# Mus musculus H1f2 – Histone cluster 1, H1c

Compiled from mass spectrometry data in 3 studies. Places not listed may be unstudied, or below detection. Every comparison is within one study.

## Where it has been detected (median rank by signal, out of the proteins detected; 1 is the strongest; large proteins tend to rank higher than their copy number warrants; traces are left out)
• posterior presomitic mesoderm | rank 31 of 7400 (1 study)
• anterior presomitic mesoderm | rank 33 of 7500 (1 study)
• somites | rank 53 of 7500 (1 study)
• fibroblasts | rank 2000 of 7900 (1 study)
• oocytes | rank 1000 of 1500 (1 study)